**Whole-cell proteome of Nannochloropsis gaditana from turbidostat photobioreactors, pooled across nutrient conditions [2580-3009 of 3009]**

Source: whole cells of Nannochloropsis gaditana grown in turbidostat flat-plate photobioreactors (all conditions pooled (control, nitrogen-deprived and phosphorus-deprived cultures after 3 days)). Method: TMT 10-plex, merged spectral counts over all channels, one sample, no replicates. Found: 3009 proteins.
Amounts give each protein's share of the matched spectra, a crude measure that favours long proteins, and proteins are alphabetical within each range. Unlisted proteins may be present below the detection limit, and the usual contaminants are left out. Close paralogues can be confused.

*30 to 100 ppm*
- APS2 – Ap-3 complex subunit sigma-2
- ccsA – Cytochrome c biogenesis protein CcsA
- chlL – Light-independent protochlorophyllide reductase iron-sulfur ATP-binding protein
- CISD1 – Cdgsh iron sulfur domain-containing protein 1
- CK – Casein kinase I
- COX6b – Cytochrome c oxidase polypeptide vib
- EIF2Bbeta – Translation initiation factor eif-2b subunit beta
- ELO – Elongation of fatty acids protein
- Erv1 – Sulfhydryl oxidase
- fdc – Rieske (2fe-2s) domain protein
- gshB – Glutathione synthetase
- lepA – Gtp-binding protein
- LSM7 – U6 snRNA-associated Sm-like protein LSm7
- MAPK – Mitogen-activated protein kinase
- MCO – Glucose sorbosone dehydrogenase
- METY – O-acetylhomoserine (Thiol)-lyase
- NagaMp0019 – Uncharacterized protein
- Naga_100001g36 – Endoplasmic reticulum, stress-associated Ramp4
- Naga_100001g5 – Uncharacterized protein
- Naga_100001g50 – Uncharacterized protein
- Naga_100001g62 – Fha domain protein
- Naga_100001g67 – TRAPP III complex, Trs85
- Naga_100001g72 – CS-like domain protein
- Naga_100002g1 – Pentatricopeptide repeat containing protein
- Naga_100002g100 – H aca ribonucleoprotein complex subunit 2-like protein
- Naga_100002g138 – Uncharacterized protein
- Naga_100002g140 – Zinc ion binding protein
- Naga_100002g152 – Retinol retinaldehyde reductase
- Naga_100002g40 – Transmembrane protein TauE like protein
- Naga_100002g50 – Peptidase dimerization domain-containing protein
- Naga_100002g63 – tRNA pseudouridine(55) synthase
- Naga_100003g156 – Malate synthase a
- Naga_100003g171 – Calcium-transporting ATPase
- Naga_100003g28 – RAP domain protein
- Naga_100003g68 – Uncharacterized protein
- Naga_100003g72 – 24-dehydrocholesterol reductase
- Naga_100003g75 – Casein kinase-like protein
- Naga_100003g88 – Pentatricopeptide repeat-containing protein
- Naga_100003g91 – Phosphatidate phosphatase APP1 catalytic domain-containing protein
- Naga_100004g148 – High mobility group protein b3
- Naga_100004g181 – Abc-1 domain protein
- Naga_100004g66 – Uncharacterized protein
- Naga_100004g68 – Xanthine uracil vitamin c permease
- Naga_100004g71 – Inosine-uridine preferring nucleoside hydrolase
- Naga_100004g72 – Putative ubiquinone menaquinone biosynthesis methyltransferase
- Naga_100004g78 – Rubisco accumulation factor 1 C-terminal domain-containing protein
- Naga_100005g12 – Phosphatase ptc7 family protein
- Naga_100005g128 – Ribokinase
- Naga_100005g132 – Glutaredoxin
- Naga_100005g137 – S-adenosylmethionine mitochondrial carrier
- Naga_100005g14 – Rna family
- Naga_100005g17 – DHHA2 domain-containing protein
- Naga_100005g73 – Uncharacterized protein
- Naga_100005g81 – Papain family cysteine protease containing protein
- Naga_100005g94 – Gdh 6pgl endoplasmic bifunctional protein
- Naga_100006g31 – PD-(D/E)XK endonuclease-like domain-containing protein
- Naga_100006g67 – Ccr4-not transcription complex subunit 3
- Naga_100006g86 – Diacylglycerol acyltransferase family protein
- Naga_100006g93 – Uncharacterized protein
- Naga_100007g113 – Methylmalonic aciduria type a mitochondrial
- Naga_100007g51 – Uncharacterized protein
- Naga_100007g52 – Kinesin motor protein
- Naga_100007g59 – Dead deah box rna helicase
- Naga_100007g89 – Uncharacterized protein
- Naga_100007g97 – Exocyst complex
- Naga_100008g101 – OsmC family protein
- Naga_100008g26 – 50s ribosomal protein l21
- Naga_100008g39 – Eukaryotic translation initiation factor 5
- Naga_100008g60 – Pheromone processing carboxypeptidase
- Naga_100008g69 – Uncharacterized protein
- Naga_100009g109 – Peptide deformylase
- Naga_100009g54 – Vacuolar protein sorting-associated protein 33-like protein
- Naga_100009g7 – Serine threonine protein kinase
- Naga_100009g87 – Ubiquitin
- Naga_100009g96 – Transcription factor IIS
- Naga_100010g106 – START domain-containing protein
- Naga_100010g12 – Ribosomal protein
- Naga_100010g38 – RNA polymerase II subunit A
- Naga_100010g9 – Lamin-b receptor
- Naga_100010g96 – 50s ribosomal protein l9
- Naga_100011g21 – Phage spo1 dna polymerase-related protein
- Naga_100011g44 – Uncharacterized protein
- Naga_100011g51 – Zinc finger, RING-type
- Naga_100011g75 – SGF29 tudor-like domain protein
- Naga_100012g53 – Hydrolase-like protein
- Naga_100012g78 – Heat repeat containing 2
- Naga_100012g89 – 6-phosphogluconolactonase
- Naga_100012g9 – Uncharacterized protein
- Naga_100013g94 – Uncharacterized protein
- Naga_100014g1 – Uncharacterized protein
- Naga_100014g14 – Cystathionine beta-synthase
- Naga_100014g52 – Heat shock protein DnaJ
- Naga_100015g51 – Dual specificity protein phosphatase 3
- Naga_100015g55 – Methyltransferase type 11
- Naga_100016g16 – Lamin Tail domain protein
- Naga_100016g4 – Wd repeat-containing protein 74
- Naga_100016g51 – Octopine dehydrogenase
- Naga_100016g79 – Spermatogenesis-associated protein 20-like TRX domain-containing protein
- Naga_100017g42 – Hemimethylated dna binding domain-containing protein
- Naga_100017g60 – Phosphatidylinositol-4-phosphate 5-kinase
- Naga_100019g1 – Uncharacterized protein
- Naga_100019g21 – Uncharacterized protein
- Naga_100019g50 – Uncharacterized protein
- Naga_100020g4 – Set1 ash2 histone methyltransferase complex subunit ash2
- Naga_100020g52 – Uncharacterized protein
- Naga_100020g74 – Dna polymerase i
- Naga_100021g20 – Splicing factor 3B subunit 4
- Naga_100021g75 – Uncharacterized protein
- Naga_100022g10 – Aminotransferase, class IV
- Naga_100022g18 – PPPDE domain-containing protein
- Naga_100022g20 – Uncharacterized protein
- Naga_100022g46 – Uncharacterized protein
- Naga_100022g50 – Exosome component 8
- Naga_100022g64 – Carbamoyltransferase
- Naga_100022g68 – Polyketide synthase
- Naga_100022g8 – PITH domain-containing protein
- Naga_100023g24 – 7-dehydrocholesterol reductase
- Naga_100023g36 – Trehalase
- Naga_100024g32 – Golgi apparatus membrane protein TVP23 homolog
- Naga_100024g8 – AarF domain-containing protein kinase
- Naga_100025g27 – Uncharacterized protein
- Naga_100025g31 – Ribosome maturation factor rimp
- Naga_100025g38 – Uncharacterized protein
- Naga_100025g58 – Suppressor enhancer of lin-12 protein 9
- Naga_100025g9 – Trafficking protein particle complex subunit 13
- Naga_100026g30 – Uncharacterized protein
- Naga_100026g44 – Lariat debranching enzyme
- Naga_100027g48 – Mitochondrial tricarboxylate carrier family
- Naga_100028g9 – ADP,ATP carrier protein
- Naga_100029g11 – Sphingomyelin phosphodiesterase 4
- Naga_100029g14 – Chaperone protein
- Naga_100029g40 – Gc-rich sequence dna-binding factor 1
- Naga_100029g41 – Mitochondrial inner membrane translocase subunit Tim17/Tim22/Tim23/peroxisomal protein PMP24
- Naga_100030g21 – PUB domain protein
- Naga_100030g35 – Camp responsive element modulator
- Naga_100033g27 – Protein phosphatase 2C, manganese/magnesium aspartate binding site
- Naga_100033g52 – Cell differentiation, Rcd1-like protein
- Naga_100034g12 – Rna pol ii accessory cdc73 family protein
- Naga_100035g2 – Tf1-like protein
- Naga_100036g1 – Ap-3 complex subunit delta-1
- Naga_100036g41 – Foie gras liver health family 1
- Naga_100039g23 – Cysteine proteinase
- Naga_100039g27 – Rna polymerase ii-associated protein 3
- Naga_100040g27 – Uncharacterized protein
- Naga_100040g30 – Lin1 family protein
- Naga_100041g48 – DUF2059 domain-containing protein
- Naga_100042g13 – Ion channel
- Naga_100042g38 – MEKHLA domain-containing protein
- Naga_100043g32 – ATPase, AFG1-like protein
- Naga_100044g25 – Trafficking protein particle complex subunit 11 domain-containing protein
- Naga_100045g11 – ATP-dependent (S)-NAD(P)H-hydrate dehydratase
- Naga_100045g28 – Ddi1p
- Naga_100045g8 – Triglyceride lipase
- Naga_100046g2 – FAD dependent oxidoreductase
- Naga_100046g27 – Tbp-associated factor 15b
- Naga_100046g45 – Uncharacterized protein
- Naga_100046g5 – JmjC domain protein
- Naga_100046g8 – Phytanoyl-dioxygenase family protein
- Naga_100047g16 – Ferredoxin (2fe-2s)
- Naga_100047g9 – KRR1 small subunit processome component
- Naga_100048g11 – Uncharacterized protein family CreA
- Naga_100048g9 – Periplasmic binding protein
- Naga_100050g11 – V-type proton ATPase subunit F
- Naga_100051g24 – Uncharacterized protein
- Naga_100051g36 – Ribosomal protein l11 methyltransferase
- Naga_100052g10 – Peptidase S24/S26A/S26B/S26C, beta-ribbon domain protein
- Naga_100055g16 – Biotin lipoate protein ligase-like protein
- Naga_100055g4 – Gtp-binding protein parf
- Naga_100056g13 – alpha-1,2-Mannosidase
- Naga_100056g31 – Pfkb-like carbohydrate kinase family protein
- Naga_100056g4 – Uncharacterized protein
- Naga_100056g40 – Wd repeat-containing protein 82
- Naga_100057g22 – Uncharacterized protein
- Naga_100057g24 – Dna-directed rna polymerases and iii subunit rpabc2
- Naga_100058g25 – Snf2 domanin containing helicase
- Naga_100059g30 – Dna topoisomerase i
- Naga_100060g25 – Cellular apoptosis susceptibility protein
- Naga_100061g7 – Ribonuclease ii
- Naga_100062g12 – Beta-lactamase domain protein
- Naga_100062g15 – Breast carcinoma amplified sequence 2
- Naga_100065g1 – Wd repeat containing protein
- Naga_100065g12 – Thymidylate kinase
- Naga_100065g27 – NAD(P)-binding domain protein
- Naga_100066g19 – Peptidylprolyl isomerase domain and wd repeat-containing protein 1
- Naga_100066g8 – Myosin light chain kinase
- Naga_100067g12 – Tubby C-terminal-like domain protein
- Naga_100070g13 – GDT1 family protein
- Naga_100070g28 – Methyltransferase type 11 domain-containing protein
- Naga_100070g7 – Uracil phosphoribosyltransferase
- Naga_100071g1 – Transcription factor e2f7
- Naga_100071g3 – Uncharacterized protein
- Naga_100071g4 – E1a-binding protein p400
- Naga_100071g8 – Importin-like protein
- Naga_100073g18 – Uncoordinated family member (Unc-43)
- Naga_100075g19 – DUF4442 domain-containing protein
- Naga_100077g7 – Signal peptide peptidase-aspartyl protease family
- Naga_100078g6 – Villin-like protein
- Naga_100080g2 – Dna replication factor c subunit
- Naga_100083g1 – Amidohydrolase-related domain-containing protein
- Naga_100088g4 – Uncharacterized protein
- Naga_100089g7 – Diacylglycerol kinase
- Naga_100090g15 – Uncharacterized protein family UPF0272
- Naga_100090g20 – U3 small nucleolar rna-associated
- Naga_100092g4 – Fatty acid desaturase
- Naga_100093g20 – Mitochondrial ribosomal protein l46
- Naga_100094g5 – Cof-like hydrolase
- Naga_100095g6 – Lactase-phlorizin hydrolase
- Naga_100097g19 – Iojap-like protein
- Naga_100104g7 – Dnaj subfamily b member 12
- Naga_100105g3 – Abc transporter related protein
- Naga_100106g3 – S-adenosylmethionine-dependent methyltransferase domain-containing protein
- Naga_100107g14 – Uncharacterized protein
- Naga_100109g3 – Fad-binding protein
- Naga_100109g5 – Homogentisate-dioxygenase
- Naga_100111g13 – Choline transporter-like protein
- Naga_100111g8 – Aminopeptidase n
- Naga_100114g14 – Rna binding protein
- Naga_100116g10 – Uracil phosphoribosyltransferase
- Naga_100120g8 – Pentatricopeptide repeat containing protein
- Naga_100121g6 – Uncharacterized protein
- Naga_100122g15 – Eukaryotic translation initiation factor iso4e
- Naga_100124g6 – Pantoate--beta-alanine ligase
- Naga_100128g6 – Cop9 signalosome complex subunit 2
- Naga_100128g8 – Uncharacterized protein
- Naga_100131g12 – Histone acetyltransferase
- Naga_100131g13 – Ubiquitin protein ligase e3a
- Naga_100133g6 – Derlin
- Naga_100133g9 – Nucleotidyl transferase domain-containing protein
- Naga_100135g14 – Translation initiation factor eif-2b subunit alpha
- Naga_100136g19 – Ubiquitin family protein
- Naga_100138g5 – Type ii inositol--trisphosphate 5-phosphatase
- Naga_100141g12 – Dna-directed rna polymerases and iii subunit rpabc5
- Naga_100141g16 – Glutathione s-transferase
- Naga_100142g3 – EF-Hand 1, calcium-binding site
- Naga_100143g2 – Mitochondrial import inner membrane translocase subunit
- Naga_100144g2 – Short chain dehydrogenase
- Naga_100144g7 – Uncharacterized protein
- Naga_100145g18 – N-alpha-acetyltransferase auxiliary subunit
- Naga_100148g2 – Short-chain dehydrogenase reductase sdr
- Naga_100149g3 – Uncharacterized protein
- Naga_100151g12 – Endoglucanase a
- Naga_100154g5 – Rhomboid-like protein
- Naga_100157g12 – White
- Naga_100158g9 – Transmembrane protein
- Naga_100162g11 – Uncharacterized protein
- Naga_100162g3 – Conserved oligomeric Golgi complex, subunit 4
- Naga_100163g11 – Hemolysin-related protein
- Naga_100170g4 – R-vamp71-family
- Naga_100179g9 – Insulin-degrading enzyme
- Naga_100180g4 – Tubulin beta chain
- Naga_100180g7 – Myb family transcription factor
- Naga_100186g7 – Transport protein particle bet3 containing protein
- Naga_100186g8 – Exocyst complex component Sec6
- Naga_100187g10 – Diaminopimelate decarboxylase
- Naga_100189g5 – Aspartate-semialdehyde dehydrogenase
- Naga_100191g12 – Pas pac sensor hybrid histidine kinase
- Naga_100192g10 – FAD dependent oxidoreductase
- Naga_100198g5 – Propionyl-carboxylase
- Naga_100202g4 – Adaptin ear-binding coat-associated protein 1 NECAP-1
- Naga_100207g4 – tRNA-splicing ligase RtcB homolog
- Naga_100214g2 – Transcription factor dp-1
- Naga_100215g10 – Uncharacterized protein
- Naga_100218g4 – Uncharacterized protein
- Naga_100219g5 – Major facilitator superfamily mfs_1
- Naga_100222g3 – Integral membrane protein TerC
- Naga_100232g6 – Ran binding domain protein
- Naga_100234g3 – Adp-ribosylation factor
- Naga_100244g1 – Soluble pyridine nucleotide transhydrogenase
- Naga_100247g11 – 60s acidic ribosomal protein
- Naga_100247g8 – Ring-finger-containing e3 ubiquitin
- Naga_100251g9 – Phosphoesterase pa-phosphatase related protein
- Naga_100256g6 – Ureidoglycolate dehydrogenase
- Naga_100269g3 – Protease-associated domain, PA
- Naga_100272g2 – L-serine ammonia-lyase
- Naga_100280g10 – Uncharacterized protein
- Naga_100291g1 – Abc transporter g family member 7
- Naga_100326g3 – Hbs1-like protein
- Naga_100330g4 – SMP-30/Gluconolaconase/LRE-like region
- Naga_100333g1 – Membrane associated eicosanoid/glutathione metabolism-like domain protein
- Naga_100334g1 – Short-chain dehydrogenase reductase sdr
- Naga_100344g4 – Ankyrin repeat-containing domain protein
- Naga_100361g2 – Acyl-CoA thioesterase-like N-terminal HotDog domain-containing protein
- Naga_100376g2 – Glutathione s-transferase-like protein
- Naga_100376g4 – Myc-induced nuclear antigen
- Naga_100377g4 – Secreted protein
- Naga_100384g3 – Uncharacterized protein
- Naga_100386g1 – Cohesin complex subunit
- Naga_100409g4 – Atp-dependent metalloprotease
- Naga_100414g1 – Uncharacterized protein
- Naga_100418g2 – DJ-1/PfpI domain-containing protein
- Naga_100420g5 – Uncharacterized protein
- Naga_100421g2 – Uncharacterized protein
- Naga_100425g2 – Uncharacterized protein
- Naga_100441g3 – Uncharacterized protein
- Naga_100463g4 – Wsc domain containing 1
- Naga_100484g1 – Ig family protein
- Naga_100490g6 – Dual specificity tyrosine-phosphorylation-regulated kinase
- Naga_100505g2 – Uncharacterized protein
- Naga_100515g1 – Fad dependent oxidoreductase
- Naga_100543g1 – Vint domain-containing protein
- Naga_100554g4 – Uncharacterized protein
- Naga_100576g4 – Uncharacterized protein
- Naga_100579g2 – Ribosomal protein L18e/L15P
- Naga_100608g3 – Elongation of fatty acids protein
- Naga_100610g5 – Deoxyribodipyrimidine photo-lyase
- Naga_100614g1 – Sulfotransferase
- Naga_100634g3 – Pyridoxamine 5-phosphate oxidase-fmn-binding protein
- Naga_100668g1 – Protein transport protein sec23
- Naga_100721g4 – 3-hydroxyisobutyrate dehydrogenase
- Naga_100774g1 – Atp-dependent rna helicase ddx42
- Naga_100810g1 – Mitochondrial fission 1 protein
- Naga_100841g2 – Bacterial transferase hexapeptide repeat-containing protein
- Naga_100875g1 – Uncharacterized protein
- Naga_100879g3 – Ribosome-associated, Iojap
- Naga_100881g3 – Retinoblastoma binding protein 9
- Naga_100894g2 – Tpr repeat-containing protein
- Naga_100897g1 – Tetratricopeptide-like helical
- Naga_100931g1 – Uncharacterized protein
- Naga_100934g1 – Adenylosuccinate synthetase
- Naga_100940g3 – Uncharacterized protein
- Naga_100941g2 – Omega-amidase nit2
- Naga_100959g1 – EF-hand domain-containing protein
- Naga_100963g2 – Aldehyde dehydrogenase
- Naga_100986g3 – Methylmalonate-semialdehyde dehydrogenase
- Naga_100993g2 – Uncharacterized protein
- Naga_101015g2 – Uncharacterized protein
- Naga_101042g2 – Importin-beta
- Naga_101047g2 – Set domain containing protein
- Naga_101091g3 – Uncharacterized protein
- Naga_101140g4 – Uncharacterized protein
- Naga_101258g1 – Uncharacterized protein
- Naga_101325g2 – Uncharacterized protein
- Naga_101365g2 – Uncharacterized protein
- Naga_101378g1 – Dna topoisomerase
- Naga_101477g1 – CD36 antigen
- Naga_101558g1 – Autophagy-related protein
- Naga_101679g2 – Uncharacterized protein
- Naga_101710g1 – Uncharacterized protein
- Naga_101710g2 – Uncharacterized protein
- Naga_101770g1 – Uncharacterized protein
- Naga_101922g2 – Uncharacterized protein
- Naga_101940g1 – 9-cis-epoxycarotenoid dioxygenase
- Naga_101989g1 – Uncharacterized protein
- Naga_102065g1 – Cop9 signalosome complex subunit 4
- Naga_102251g1 – Protein transport protein sec23a
- Naga_102334g1 – Nucleoporin seh1
- Naga_102363g1 – Atp-binding cassette sub-family g member 2
- Naga_102434g1 – Peroxisomal hydratase-dehydrogenase-epimerase
- Naga_102439g1 – Paired amphipathic helix protein sin3
- Naga_102486g1 – Uncharacterized protein
- Naga_102542g1 – Uncharacterized protein
- Naga_102584g1 – DUF1214 domain-containing protein
- Naga_102661g1 – Apyrase family protein
- Naga_102668g1 – Mg chelatase subunit
- Naga_102773g1 – Uncharacterized protein
- Naga_102995g1 – Uncharacterized protein
- Naga_103392g1 – Uncharacterized protein
- nd1 – NADH-ubiquinone oxidoreductase chain 1
- nd3 – NADH-ubiquinone oxidoreductase chain 3
- nd6 – NADH-ubiquinone oxidoreductase chain 6
- NGATSA_2004810 – Nudix hydrolase
- NGATSA_2011000 – UDP-glucuronate 4-epimerase
- NGATSA_2032400 – Uncharacterized protein
- NGATSA_2044900 – THO complex subunit 1
- NGATSA_2052300 – Translin-like protein
- NGATSA_3002600 – RAC serine/threonine-protein kinase
- NGATSA_3004400 – Pentatricopeptide repeat-containing protein
- NGATSA_3005000 – Protein kinase 2
- NGATSA_3006300 – Smr domain-containing
- NGATSA_3007200 – Protein disulfide-isomerase A6
- NGATSA_3007700 – Cytochrome P450 enzyme
- NGATSA_3012200 – Carbohydrate binding family 6
- NGATSA_3013800 – Glycerolipid omega-3 fatty acid desaturase
- NGATSA_3014500 – Methyltransferase type 11 domain-containing protein
- NGATSA_3021400 – Nuclear pore complex protein Nup155
- NGATSA_3025000 – 5'-AMP-activated protein kinase, regulatory gamma subunit
- NGATSA_3025500 – Uncharacterized protein
- NGATSA_3029600 – Ubiquitin-like domain-containing protein
- NGATSA_3029900 – Acid phosphatase
- NGATSA_3030900 – CCR4-NOT transcription complex subunit 2
- NGATSA_3042100 – Alpha beta hydrolase fold protein
- NGATSA_3055400 – Vacuolar protein sorting-associated
- NGA_0094500 – Uncharacterized protein
- NGA_0115601 – Uncharacterized protein
- NGA_0116101 – Uncharacterized protein
- NGA_0129900 – Mitochondrial ornithine transporter 1
- NGA_0147600 – Cathepsin l-like proteinase
- NGA_0160010 – Developmentally regulated g-protein 1
- NGA_0168700 – Fgd6 protein
- NGA_0200210 – Sorting nexin 1
- NGA_0201800 – Vacuolar protein sorting-associated 11-like protein
- NGA_0211101 – Carbohydratebinding protein
- NGA_0220000 – Mitochondrial import tom22-like protein
- NGA_0221000 – Svop protein
- NGA_0320000 – Uncharacterized protein
- NGA_0332000 – Uncharacterized protein
- NGA_0333500 – Chaperone-domain containing protein
- NGA_0350000 – 5 deoxy cytosolic type c protein domain containing protein
- NGA_0401020 – Uncharacterized protein
- NGA_0440810 – Ribosome biogenesis brx1-like protein
- NGA_0451700 – Peptidyl-prolyl cis-trans isomerase
- NGA_0471400 – Gdp-fucose transporter 1-like protein
- NGA_0505000 – Integral membrane mpv17 pmp22
- NGA_0523400 – Stage iv sporulation protein fb
- NGA_0546000 – Mrna processing protein
- NGA_0571220 – Transmembrane protein 30a
- NGA_0593800 – Uncharacterized protein
- NGA_0599300 – Uncharacterized protein
- NGA_0641100 – Oxidoreductase htatip2
- NGA_0674600 – Dnaj heat shock protein
- NGA_0682200 – Uncharacterized protein
- NGA_0697600 – Uncharacterized protein
- NGA_0701100 – Uncharacterized protein
- NGA_0724900 – Two component regulator propeller domain-containing protein
- NGA_0729910 – Solute carrier family 35 member b1
- NGA_2014900 – Transmembrane emp24 domain trafficking protein 2
- NGA_2082000 – L-galactono-1,4-lactone dehydrogenase
- PAR – Pab-dependent poly-specific ribonuclease subunit 3
- psbY – Photosystem II protein Y
- PTER – Peroxisomal trans-2-enoyl-CoA reductase
- PTP – Protein tyrosine phosphatase
- RME1 – Receptor mediated endocytosis protein
- rpsQ – 30s ribosomal protein s17
- SDH3 – Succinate dehydrogenase cytochrome b subunit
- SELU – Peroxiredoxin-like protein
- SNR6 – R-snare vamp72-family
- SRP68 – Signal recognition particle subunit SRP68
- Tim10 – Tim10-like protein
- TIM44 – Membrane transporter, Tim44-related/Ribosomal protein L45
- U2B – U1 small nuclear ribonucleoprotein a